Title: PF3D7_0109300 Elongation of fatty acids protein, Plasmodium falciparum

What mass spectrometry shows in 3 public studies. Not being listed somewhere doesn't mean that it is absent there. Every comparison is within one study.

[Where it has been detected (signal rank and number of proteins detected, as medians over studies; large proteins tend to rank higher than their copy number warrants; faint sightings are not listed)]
stage V gametocytes  rank 930 of 2300 (1 study)
gametocytes  rank 2300 of 4300 (1 study)
cultured cells  rank 2500 of 4100 (1 study)

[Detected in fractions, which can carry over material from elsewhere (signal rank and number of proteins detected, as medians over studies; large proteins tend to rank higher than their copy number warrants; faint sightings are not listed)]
gametocytes, 35-45% sucrose fraction  rank 330 of 1700 (1 study)
gametocytes, 45-60% sucrose fraction  rank 440 of 1700 (1 study)
gametocytes, 25-35% sucrose fraction  rank 490 of 1600 (1 study)

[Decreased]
GD1 knockout vs wild type, day 5 — Plasmodium falciparum gametocytes in cultured human red blood cells — 1.7× (n=5)